## Arabidopsis thaliana DEGP2 (Protease Do-like 2, chloroplastic) [O82261]

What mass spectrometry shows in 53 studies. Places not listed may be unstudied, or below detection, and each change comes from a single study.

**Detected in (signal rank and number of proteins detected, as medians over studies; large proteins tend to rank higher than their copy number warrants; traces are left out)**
rosette  no. 570 of 2500 (5 studies, 270 to 930)
cultured cells  no. 1000 of 3500 (1 study)
leaf  no. 870 of 2500 (15 studies, middle half 770 to 1100)
seedling  no. 1100 of 3900 (20 studies, middle half 890 to 1400)
leaf epidermis  no. 1100 of 3700 (1 study)
whole plant  no. 1300 of 4600 (5 studies, 940 to 4400)
shoot  no. 1500 of 4400 (5 studies, 760 to 1900)
leaf epidermis (Arabidopsis thaliana with Fusarium graminearum)  no. 1400 of 3600 (1 study)
seedling (Arabidopsis thaliana with Actinacidiphila cocklensis)  no. 1300 of 2400 (1 study)
seed  no. 2400 of 7800 (1 study)
seedling (Arabidopsis thaliana with Actinacidiphila bryophytorum)  no. 1500 of 2400 (1 study)

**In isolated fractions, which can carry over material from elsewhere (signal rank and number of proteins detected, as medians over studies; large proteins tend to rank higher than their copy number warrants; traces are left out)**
leaf, ammonium sulfate fraction  no. 120 of 1300 (1 study)
cotyledon, soluble fraction  no. 520 of 1800 (1 study)

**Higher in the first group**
24 h white light vs 0 h (etiolated), in whole seedlings of Arabidopsis thaliana Col-0 grown 3 days in the dark: 3.2-fold (n=3)
48 h white light vs 0 h (etiolated), in whole seedlings of Arabidopsis thaliana Col-0 grown 3 days in the dark: 4.3-fold (n=3)
72 h white light vs 0 h (etiolated), in whole seedlings of Arabidopsis thaliana Col-0 grown 3 days in the dark: 5.1-fold (n=3)
96 h white light vs 0 h (etiolated), in whole seedlings of Arabidopsis thaliana Col-0 grown 3 days in the dark: 5.1-fold (n=3)
light-grown vs dark-grown, in Arabidopsis thaliana cell suspension cultures: 2.5-fold (n=4)

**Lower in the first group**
simultaneous copper and iron deficiency vs control, in rosette leaves of hydroponically grown Arabidopsis thaliana Col-0 plants: 1.5-fold (n=4)
lincomycin vs untreated, in Col-0, in 6-day-old Arabidopsis thaliana Col-0 seedlings: 6.1-fold (n=3)
lincomycin vs untreated, in gun1-102 mutant, in 6-day-old Arabidopsis thaliana gun1-102 mutant seedlings: 6.9-fold (n=3)
var1-1 mutant vs wild type, under cold stress at 12 °C, in whole Arabidopsis thaliana plants: 2-fold (n=3)
nitrogen starvation vs control with nitrogen, in Arabidopsis thaliana Col-0 plants: 1.9-fold (n=4)
nitrogen starvation vs control with nitrogen, in atg5 knockout, in Arabidopsis thaliana plants: 2.3-fold (n=4)
nitrogen starvation vs control with nitrogen, in atg7 knockout, in Arabidopsis thaliana plants: 2.3-fold (n=4)
nitrogen starvation vs control with nitrogen, in atg8 nine-gene mutant, in Arabidopsis thaliana plants: 2.2-fold (n=4)